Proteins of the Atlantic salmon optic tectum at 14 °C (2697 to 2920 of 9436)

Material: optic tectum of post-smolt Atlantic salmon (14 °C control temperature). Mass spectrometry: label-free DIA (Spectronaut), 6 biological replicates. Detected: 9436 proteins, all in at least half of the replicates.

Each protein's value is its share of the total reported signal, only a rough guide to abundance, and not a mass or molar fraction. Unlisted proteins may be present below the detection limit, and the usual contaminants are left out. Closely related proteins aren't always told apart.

Rank,Gene,Accession,Description,Abundance (ppm)
2697,LOC106609124,A0A1S3SFC8,"Lamina-associated polypeptide 2, isoforms beta/gamma-like isoform X1",31
2698,LOC106573090,A0A1S3MJA3,Collagen alpha-1(XIV) chain-like,31
2699,LOC106566439,A0A1S3LG78,NSFL1 cofactor p47,31
2700,LOC106566113,A0A1S3LEP9,Copine-5,31
2701,LOC106562262,A0A1S3KW37,Methenyltetrahydrofolate synthase domain-containing protein,31
2702,LOC106579597,A0A1S3NI82,5'-AMP-activated protein kinase subunit gamma-1-like isoform X1,31
2703,LOC106581314,A0A1S3NTN2,Phenylalanine--tRNA ligase beta subunit,31
2704,rpl6,B5DGJ4,60S ribosomal protein L6,31
2705,LOC106567831,B5X7F2,Transgelin,31
2706,camlg,A0A1S3RN84,Calcium signal-modulating cyclophilin ligand,31
2707,MEMO1,C0H968,Protein MEMO1,31
2708,mars,A0A1S3LES7,"Methionine--tRNA ligase, cytoplasmic",31
2709,LOC106604792,A0A1S3RSN4,Protocadherin alpha-C2-like,31
2710,mrpl37,A0A1S3R1Z0,"39S ribosomal protein L37, mitochondrial",31
2711,LOC106564869,A0A1S3L778,non-specific serine/threonine protein kinase,31
2712,LOC106603048,A0A1S3RHE6,Matrin-3-like,31
2713,TR112,B5XBY1,Multifunctional methyltransferase subunit TRM112-like protein,31
2714,LOC106612570,A0A1S3SYA6,A-kinase anchor protein SPHKAP-like isoform X1,31
2715,DTYMK,B5X868,dTMP kinase,31
2716,LOC106572373,A0A1S3MFS2,WD repeat-containing protein 13-like isoform X1,31
2717,LOC106604675,A0A1S3RRW7,Ankyrin repeat domain-containing protein 13D-like isoform X1,31
2718,LOC106603889,A0A1S3RMN2,Ubiquitin-like domain-containing CTD phosphatase 1,31
2719,CBX3,B5X5R0,Chromobox protein homolog 3,31
2720,rcan3,A0A1S3T203,Calcipressin-3 isoform X1,31
2721,LOC106565909,A0A1S3LE13,Multifunctional fusion protein,31
2722,LOC106567155,A0A1S3LL81,Membrane cofactor protein-like isoform X1,30
2723,LOC106571303,A0A1S3M922,Protein-L-isoaspartate(D-aspartate) O-methyltransferase-like isoform X1,30
2724,LOC106579705,A0A1S3NIP6,Late secretory pathway protein AVL9 homolog isoform X1,30
2725,LOC106585266,A0A1S3PGG7,Inositol polyphosphate 5-phosphatase K-like isoform X1,30
2726,LOC106604040,A0A1S3RNE3,Cell adhesion molecule 2-like,30
2727,LOC106569686,A0A1S3M0L4,Neurocan core protein-like,30
2728,LOC106581949,A0A1S3NX61,ubiquitinyl hydrolase 1,30
2729,LOC106585458,A0A1S3PHM5,SWI/SNF-related matrix-associated actin-dependent regulator of chromatin subfamily B member 1,30
2730,LOC106585991,A0A1S3PKN1,Transducin-like enhancer protein 4,30
2731,LOC106575684,A0A1S3MX84,"Propionyl-CoA carboxylase alpha chain, mitochondrial-like",30
2732,LOC106563475,A0A1S3L1Y3,EH domain-containing protein 1-like,30
2733,GLPK3,C0HAS4,glycerol kinase,30
2734,LOC106574758,A0A1S3MSZ6,Kinesin heavy chain isoform 5C-like,30
2735,LOC106566713,A0A1S3LHS8,Glycerol-3-phosphate dehydrogenase,30
2736,pfdn2,A0A1S3N9J0,Prefoldin subunit 2 isoform X1,30
2737,LOC106600685,A0A1S3R5Q9,"Transmembrane protein 11, mitochondrial isoform X1",30
2738,LOC106586273,A0A1S3PMN8,Pyridoxal kinase,30
2739,LOC106563006,A0A1S3KYJ2,G protein-coupled receptor kinase,30
2740,mtx3,A0A1S3PF54,Metaxin,30
2741,LOC106575485,A0A1S3MW76,Polypyrimidine tract-binding protein 1-like isoform X1,30
2742,LOC106583718,A0A1S3P7Z7,Coiled-coil domain-containing protein 51-like,30
2743,LOC106570300,A0A1S3M3Z4,Septin,30
2744,LOC106583926,A0A1S3P921,"Transmembrane protein 11, mitochondrial-like",30
2745,tkfc,A0A1S3SC15,Triokinase/FMN cyclase,30
2746,NUDC,C0H9I3,Nuclear migration protein nudC,30
2747,LOC106576795,A0A1S3N2I7,Insulin-degrading enzyme isoform X1,30
2748,MARE3,B5X146,Microtubule-associated protein RP/EB family member 3,30
2749,PURA2,B5X373,Adenylosuccinate synthetase,30
2750,LOC106607316,A0A1S3S5L7,Tubulin gamma chain,30
2751,LOC106561204,A0A1S3KNY0,Semaphorin-3ab-like isoform X1,30
2752,PRDX4,B5X9L4,Peroxiredoxin-4,30
2753,CA163,B9EL71,Hcp beta-lactamase-like protein C1orf163 homolog,30
2754,LOC106578451,A0A1S3NC96,choline-phosphate cytidylyltransferase,30
2755,LOC106604099,A0A1S3RNQ4,DNA helicase,30
2756,aaas,A0A1S3MD80,Aladin,30
2757,LOC106613613,A0A1S3T4N0,Lipid phosphate phosphatase-related protein type 3-like,30
2758,AIP,B5X288,peptidylprolyl isomerase,30
2759,prkar2b,A0A1S3KRR7,cAMP-dependent protein kinase type II-beta regulatory subunit,30
2760,LOC106570648,A0A1S3M6K1,Serine/arginine-rich splicing factor 4-like,30
2761,snx19,A0A1S3SY23,Sorting nexin-19 isoform X1,30
2762,LOC106568901,A0A1S3LW55,Uncharacterized protein isoform X1,30
2763,stk39,A0A1S3NW08,non-specific serine/threonine protein kinase,30
2764,SNX3,B5XEM5,Sorting nexin-3,30
2765,LOC106612642,A0A1S3SYP9,Limbic system-associated membrane protein-like isoform X1,30
2766,HDD1A,B5XA20,Haloacid dehalogenase-like hydrolase domain-containing protein 1A,30
2767,LOC106590382,A0A1S3QA23,LIM zinc-binding domain-containing Nebulette-like,30
2768,FGF1,B5XGR3,Multifunctional fusion protein,30
2769,LOC106588671,A0A1S3Q1P4,DNA topoisomerase 2,30
2770,LOC106598792,A0A1S3R078,Alpha-2-HS-glycoprotein-like,30
2771,ppa1,A0A1S3N6B2,inorganic diphosphatase,30
2772,LOC106585454,A0A1S3PHK8,Protein SET-like,30
2773,THEM2,B9ELN1,Thioesterase superfamily member 2,30
2774,LOC106569120,A0A1S3LXJ5,"Arf-GAP with GTPase, ANK repeat and PH domain-containing protein 3-like",30
2775,LOC106609054,A0A1S3SEW1,Phosphatidylinositol-binding clathrin assembly protein-like isoform X1,30
2776,PICK1,B5X468,PRKCA-binding protein,30
2777,LOC106602974,A0A1S3RGW8,Ras-related protein Rab-1B-like,30
2778,LOC106613609,A0A1S3T4J9,Microtubule-associated protein 1B-like,30
2779,LOC106572255,A0A1S3MEZ3,propionate--CoA ligase,30
2780,RT36,B5X6I0,"28S ribosomal protein S36, mitochondrial-like isoform X2",30
2781,LOC106567868,A0A1S3LQS3,Connector enhancer of kinase suppressor of ras 2-like isoform X1,30
2782,LOC106562517,A0A1S3KW33,Tumor suppressor p53-binding protein 1-like isoform X1,30
2783,LOC106611231,A0A1S3SQT2,Protein transport protein SEC23,30
2784,LOC106599824,A0A1S3R2Q2,"Arf-GAP with GTPase, ANK repeat and PH domain-containing protein 3-like isoform X1",30
2785,RM46,B5XGB0,"39S ribosomal protein L46, mitochondrial",30
2786,LOC106563517,B5DGW8,60S acidic ribosomal protein P2,30
2787,gdap1,A0A1S3NJE6,Ganglioside-induced differentiation-associated protein 1 isoform X1,30
2788,MT-ND4,Q9ZZM4,NADH-ubiquinone oxidoreductase chain 4,30
2789,LOC106588484,A0A1S3PZB2,palmitoyl-protein hydrolase,30
2790,LOC106613121,A0A1S3T1T3,Long-chain-fatty-acid--CoA ligase 3-like,30
2791,LOC106590866,B5XGB6,Protein CutA homolog,30
2792,LOC106562152,A0A1S3KUJ0,Sorbitol dehydrogenase,30
2793,LOC106572070,A0A1S3MDT3,GRIP1-associated protein 1-like isoform X1,30
2794,lzic,A0A1S3MDF4,Protein LZIC isoform X1,30
2795,LOC106582396,A0A1S3NZZ7,Transmembrane protein 163,30
2796,LOC106564950,A0A1S3L7N8,"CDGSH iron-sulfur domain-containing protein 3, mitochondrial-like",30
2797,LOC106565836,A0A1S3LD46,Succinate--CoA ligase,30
2798,LOC106613246,A0A1S3T2H0,Programmed cell death protein 10-like,30
2799,LOC106564899,A0A1S3L8R7,"Nascent polypeptide-associated complex subunit alpha, muscle-specific form-like",30
2800,LOC106607122,A0A1S3S4B7,Polymerase delta-interacting protein 3-like,30
2801,ACPM,B5XB34,Acyl carrier protein,30
2802,LOC106561595,A0A1S3KRG4,Kinesin-like protein KIF21A isoform X1,30
2803,LOC106591177,A0A1S3QCX4,ubiquitinyl hydrolase 1,30
2804,LOC106599247,A0A1S3R126,3-dehydrosphinganine reductase,30
2805,LOC106606967,A0A1S3S3L0,Rho GDP-dissociation inhibitor 1-like isoform X2,30
2806,AMPM1,B5X372,Methionine aminopeptidase,30
2807,LOC106565300,A0A1S3L9U1,ERC protein 2-like,29
2808,mthfd1,A0A1S3NV40,"C-1-tetrahydrofolate synthase, cytoplasmic",29
2809,macrod2,A0A1S3SFT0,O-acetyl-ADP-ribose deacetylase MACROD2 isoform X1,29
2810,LOC106576989,A0A1S3N3W6,Stromal membrane-associated protein 1-like isoform X1,29
2811,LOC106600878,A0A1S3R6U9,Protein FAM171A2-like,29
2812,LOC106570672,A0A1S3M5S8,Syntaxin-12-like,29
2813,CACB2,C0H9R6,Voltage-dependent L-type calcium channel subunit beta-2,29
2814,LOC106566976,A0A1S3LJY8,Plexin-B1-like,29
2815,LOC106581836,A0A1S3NWE1,ubiquitinyl hydrolase 1,29
2816,LOC106568763,A0A1S3LVK3,Nucleolin-like,29
2817,LOC106604140,A0A1S3RP21,Matrin-3-like isoform X1,29
2818,LOC106561350,A0A1S3KQ05,CCR4-NOT transcription complex subunit 1-like isoform X1,29
2819,LOC106578510,A0A1S3NBN0,Uncharacterized protein palmdb isoform X1,29
2820,LOC106600683,A0A1S3R889,ribose-5-phosphate isomerase,29
2821,LOC106585073,A0A1S3PFC9,Fumarylacetoacetate hydrolase domain-containing protein 2-like isoform X1,29
2822,LOC106571902,A0A1S3MCL0,IQ motif and SEC7 domain-containing protein 1-like isoform X1,29
2823,LOC106585764,A0A1S3PJJ0,Hyaluronan and proteoglycan link protein 1-like isoform X1,29
2824,LOC106611680,A0A1S3STE2,"NADH dehydrogenase [ubiquinone] iron-sulfur protein 8, mitochondrial",29
2825,LOC106610502,A0A1S3SM10,Collagen alpha-1(I) chain-like,29
2826,LOC106586253,A0A1S3PM96,Interferon-inducible double-stranded RNA-dependent protein kinase activator A homolog,29
2827,abi1,B5X297,Abl interactor 1 isoform X1,29
2828,sec23a,A0A1S3RE31,Protein transport protein SEC23,29
2829,LOC106563625,A0A1S3L211,Serine/threonine-protein phosphatase,29
2830,BRI3B,C0HBA4,BRI3-binding protein,29
2831,LOC106569088,A0A1S3LX61,Transporter,29
2832,LOC106590835,A0A1S3QBW7,GTP-binding protein 1-like,29
2833,LOC106562961,A0A1S3KY34,Noelin-like isoform X1,29
2834,LOC106567177,A0A1S3LL06,"Coenzyme Q-binding protein COQ10 homolog A, mitochondrial-like isoform X1",29
2835,LOC106591642,A0A1S3QEA4,Fascin,29
2836,LOC106579852,A0A1S3NK30,Long-chain-fatty-acid--CoA ligase,29
2837,LOC106605558,A0A1S3RYC0,Platelet-activating factor acetylhydrolase IB subunit gamma-like isoform X1,29
2838,LOC106566761,A0A1S3LI31,IQ motif and SEC7 domain-containing protein 1-like isoform X1,29
2839,LOC100136508,A8QKW3,Ubiquitin-conjugating enzyme E2 variant 1,29
2840,LOC106573329,A0A1S3MKP4,ADP-ribosylation factor-like protein 1,29
2841,LOC106593672,A0A1S3QKG1,Programmed cell death 6-interacting protein-like,29
2842,LOC106613023,A0A1S3T166,Cell adhesion molecule 1-like isoform X2,29
2843,LOC106579449,A0A1S3NHA5,GRAM domain-containing protein 1C-like,29
2844,LOC106565399,A0A1S3LAF0,Engulfment and cell motility protein 2-like isoform X1,29
2845,UPP1,B5X227,Uridine phosphorylase,29
2846,LOC106590340,A0A1S3QBC4,Vesicle-associated membrane protein-associated protein A-like isoform X1,29
2847,LOC100136404,A0A1S3Q4M8,Glutamate dehydrogenase,29
2848,ABCE1,B5X0Q5,ATP-binding cassette sub-family E member 1,29
2849,LOC106597238,A0A1S3QVJ7,Huntingtin-like,29
2850,ddx6,A0A1S3T388,RNA helicase,29
2851,LOC106586919,A0A1S3PR29,Myc box-dependent-interacting protein 1-like,29
2852,LOC106612153,B5DGV7,60S ribosomal protein L26,29
2853,LOC106573635,A0A1S3MM81,Large neutral amino acids transporter small subunit 1-like,29
2854,SORCN,B9EMB8,Sorcin,29
2855,LOC106579638,A0A1S3NIE2,Guanine nucleotide-binding protein G(Olf) subunit alpha-like isoform X1,29
2856,PRVA,C0HAT9,Parvalbumin,29
2857,asl,A0A1S3RHA0,Argininosuccinate lyase,29
2858,LOC106609700,A0A1S3SII4,Ras-related protein Rab-8B,29
2859,LOC106589412,A0A1S3Q619,Protein transport protein Sec24C-like isoform X1,29
2860,LOC106565466,A0A1S3LB17,Low-density lipoprotein receptor-related protein 1-like isoform X1,29
2861,LOC106601193,A0A1S3R9Y6,UV excision repair protein RAD23,29
2862,MVP,C0HA52,Major vault protein,29
2863,ube2k,B5DGF2,E2 ubiquitin-conjugating enzyme,29
2864,tecr,A0A1S3L5J3,very-long-chain enoyl-CoA reductase,29
2865,rps10,B5DGH2,40S ribosomal protein S10,29
2866,TP4A2,B5X2I4,Tyrosine phosphatase type IVA 2,29
2867,FA49B,B5X6C8,CYFIP-related Rac1 interactor B,29
2868,LOC106571317,A0A1S3M955,Tyrosine-protein kinase,29
2869,LOC101448018,B5DGQ3,Eukaryotic translation initiation factor 5A,29
2870,LOC106573003,A0A1S3MIN1,Constitutive coactivator of PPAR-gamma-like protein 2 isoform X1,29
2871,LOC106568342,A0A1S3LTB8,Solute carrier family 25 member 46-like,29
2872,LOC106594619,A0A1S3QN61,Microtubule-associated protein 2-like,29
2873,SAP18,B5XE12,Histone deacetylase complex subunit SAP18,29
2874,RCC1,C0HAF1,Regulator of chromosome condensation,29
2875,LOC106604153,A0A1S3RQQ6,neuroblast differentiation-associated protein AHNAK-like,29
2876,stx12,A0A1S3RYG1,Syntaxin-12 isoform X2,29
2877,LOC106586796,B5DGW7,60S ribosomal protein L8,29
2878,LOC106577405,A0A1S3N5X5,Ryanodine receptor 2-like,29
2879,LOC106611807,A0A1S3SU61,Vinculin,29
2880,ETHE1,B5XC88,"ETHE1 protein, mitochondrial",29
2881,LOC106578299,A0A1S3NAF0,Leucine-rich repeat-containing protein 4B-like,29
2882,LOC106602337,A0A1S3RDF4,protein-histidine N-methyltransferase,29
2883,IF6,B5X888,Eukaryotic translation initiation factor 6,29
2884,LOC106581193,A0A1S3NTM0,Ras-related protein Rab-34-like isoform X1,29
2885,LOC100380647,A0A1S3KPJ2,Guanine nucleotide-binding protein G(I) subunit alpha-1,29
2886,LOC106603369,A0A1S3RKS4,Rho GTPase-activating protein 35-like,29
2887,LOC106608928,A0A1S3SE57,"Phosphatidylinositol-3,5-bisphosphate 3-phosphatase",29
2888,LOC106566652,A0A1S3LHE5,RNA-binding protein 39-like isoform X1,29
2889,apip,B5X277,Methylthioribulose-1-phosphate dehydratase,29
2890,oplah,A0A1S3NHW5,5-oxoprolinase,29
2891,LOC106575541,A0A1S3MXV5,Pre-B-cell leukemia transcription factor-interacting protein 1-like isoform X1,29
2892,LOC106573652,A0A1S3MMM0,Septin,29
2893,HMGT,C0HBP8,High mobility group-T protein,29
2894,LOC106599379,A0A1S3R1N6,Transporter,29
2895,LOC106585394,A0A1S3PHE5,Glycine cleavage system P protein,29
2896,PAHX,B5X313,phytanoyl-CoA dioxygenase,29
2897,LOC106603082,A0A1S3RHL7,Spermine synthase-like,29
2898,LOC106567092,A0A1S3LKG0,Ganglioside-induced differentiation-associated protein 1-like 1,28
2899,RLA2,B9EQJ1,60S acidic ribosomal protein P2,28
2900,LOC106571414,A0A1S3M9T7,Vacuolar protein sorting-associated protein VTA1 homolog,28
2901,LOC106583364,A0A1S3P5V3,Transketolase-like,28
2902,sec23b,A0A1S3Q1N8,Protein transport protein SEC23,28
2903,LOC106596479,A0A1S3QT31,N-acylneuraminate cytidylyltransferase,28
2904,LOC106561674,A0A1S3KRT6,Potassium voltage-gated channel subfamily A member 1-like,28
2905,LOC100196534,A0A1S3MVB3,N-chimaerin isoform X1,28
2906,ptprf,A0A1S3KIS1,protein-tyrosine-phosphatase,28
2907,LOC106607850,A0A1S3S8T2,CAD protein,28
2908,RT31,B5X2G7,"28S ribosomal protein S31, mitochondrial",28
2909,LOC106583682,A0A1S3P7V6,Solute carrier family 12 member 5-like isoform X1,28
2910,LOC106590661,A0A1S3QBQ2,Eyes absent homolog,28
2911,LOC106586393,A0A1S3PN56,Voltage-dependent L-type calcium channel subunit beta-4-like isoform X1,28
2912,trappc2l,B5XGE7,Trafficking protein particle complex subunit 2-like protein,28
2913,LOC100380722,A0A1S3P982,Exocyst complex component 2,28
2914,LOC106604248,A0A1S3RR48,"Sterol-4-alpha-carboxylate 3-dehydrogenase, decarboxylating-like",28
2915,LOC106580830,A0A1S3NRA5,Numb-like protein isoform X1,28
2916,PPCT,B5XBG4,Phosphatidylcholine transfer protein,28
2917,LOC106595673,A0A1S3QR20,Complement factor H-like,28
2918,LOC106586343,A0A1S3PMW9,Phosphoinositide phospholipase C,28
2919,LOC106584358,A0A1S3PBV3,Tetratricopeptide repeat protein 39C isoform X1,28
2920,LOC106603546,A0A1S3RKS8,"Spectrin beta chain, non-erythrocytic 4-like",28